# Ixodes ricinus V5HFD4 – Putative serine protease-like protein

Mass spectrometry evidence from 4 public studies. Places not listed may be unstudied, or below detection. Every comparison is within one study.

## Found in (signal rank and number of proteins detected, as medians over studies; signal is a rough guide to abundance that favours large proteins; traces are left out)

• midgut  no. 86 of 620 (4 studies, 26 to 280)

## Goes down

• midgut of Ixodes ricinus nymphs; two days of feeding vs unfed: quantified only in unfed (n=3)
• midgut of adult female Ixodes ricinus ticks; 3 days of feeding vs unfed: 11x (n=3)
• midgut of adult female Ixodes ricinus ticks; 5 days of feeding vs unfed: 5.6x (n=3)
• midgut of adult female Ixodes ricinus ticks; 4 days after detachment vs unfed: 3.8x (n=3)